# Gallus gallus PIK3R2 (Uncharacterized protein)

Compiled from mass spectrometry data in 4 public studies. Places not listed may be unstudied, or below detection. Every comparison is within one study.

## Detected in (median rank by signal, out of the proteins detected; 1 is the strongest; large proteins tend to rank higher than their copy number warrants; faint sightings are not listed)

- bursa of Fabricius (Gallus gallus with Reticuloendotheliosis virus) | no. 2300 of 5600 (1 study)
- DT40 cells | no. 3100 of 6100 (1 study)
- brain | no. 3600 of 6300 (1 study)
- midbrain | no. 3600 of 5800 (1 study)